Urine small molecules of germ-free male Swiss Webster mice

Urine was collected from adult male germ-free Swiss Webster mice kept in aseptic isolators on standard chow. These animals served as uncolonized controls for a defined-community colonization experiment. Metabolites were identified against a library of authentic standards using reversed-phase chromatography in positive ion mode.

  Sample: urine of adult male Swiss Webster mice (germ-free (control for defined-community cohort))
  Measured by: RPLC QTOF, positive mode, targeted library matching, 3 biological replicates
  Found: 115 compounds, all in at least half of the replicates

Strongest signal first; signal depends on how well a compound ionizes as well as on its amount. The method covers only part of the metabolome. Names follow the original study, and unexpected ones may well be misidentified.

Creatinine; Isovalerylglycine; Phenylacetylglycine; Choline; Hexanoylglycine; Creatine; Betaine; Xanthurenic acid; Guanidinoacetic acid; Leucine or Norleucine; Nicotinamide; Carnitine; Pantothenic acid; 1-Methylnicotinamide.
Allantoin; Pyroglutamic acid; N-Acetylglutamine; Taurine; Methionine; Trigonelline; N6,N6,N6-Trimethyllysine; Kynurenic acid; 4-Guanidinobutanoic acid; 5'-Methylthioadenosine; Sphinganine; 2-Methylbutyrylglycine; Adenosine; Phenylalanine.
N-Acetylleucine; Arginine; N-Acetyllysine; Tyrosine; Glutamine; Dihydrouracil; N,N-Dimethylglycine; Methyl indole-3-acetate; Urocanic acid; 5-Hydroxytryptophan; 3-Methylhistamine; 3-Methylhistidine; MG 14:0; 1-Methylguanidine.
4-Acetamidobutanoic acid; 2-Methylhippuric acid; Tiglylglycine; Uracil; Indolelactic acid; 4-Hydroxybenzaldehyde; Lumichrome; 3-Aminosalicylic acid; 4-Pyridoxic acid; N-Acetylmethionine; Syringic acid; Suberic acid; Tryptophan; 2-Methylglutaric acid.
Hydroxyadipic acid or 3-Hydroxy-3-methylglutaric acid; Homovanillic acid; Hydroxyphenyllactic acid; Phenylacetic acid; Mevalonolactone; Propionylglycine; 1,6-Anhydroglucose; Levulinic acid; N-Acetylglutamic acid; Glycerophosphocholine; 5-Hydroxymethyl-2-furancarboxylic acid; 2-Hydroxyphenylacetic acid; Acetylcarnitine; Asparagine.
Hexose phosphate; 5,6-Dihydrothymine; Imidazoleacetic acid; 1-Aminocyclopropane-1-carboxylic acid; Cytosine; 4-Methylcatechol; Carnosine; 4-Aminophenol; Suberylglycine; Cystine; Uridine; Cystathionine; Adipic acid; Lysine.
Cadaverine; Ferulic acid; 3-Phenylpropionylglycine; Alanine or Beta-Alanine or Sarcosine; 3-Methylglutaconic acid; 4-Hydroxybenzoic acid; CAR 3:0; Ophthalmic acid; Phosphocholine; Azelaic acid; Pyrogallol; N-Acetylneuraminic acid; 3-Hydroxy-2-methyl-4-pyrone; AICAR.
Agmatine; Guanosine; 4-Hydroxyphenylacetic acid; Hexosamine; 2-Hydroxypyridine; Octanoylglycine; cAMP; Deoxycarnitine; N-Acetylputrescine; Hypotaurine; Serine; Erythritol or Threitol; Succinic acid: seen in 2 of 3; 2-(4-Hydroxyphenyl)propionic acid.
N-Acetylaspartic acid; Nicotinuric acid; O-Acetylserine.

Creatinine tops the list, as expected for urine, and is followed by acylglycines such as isovalerylglycine, phenylacetylglycine and hexanoylglycine, and by choline, creatine and betaine.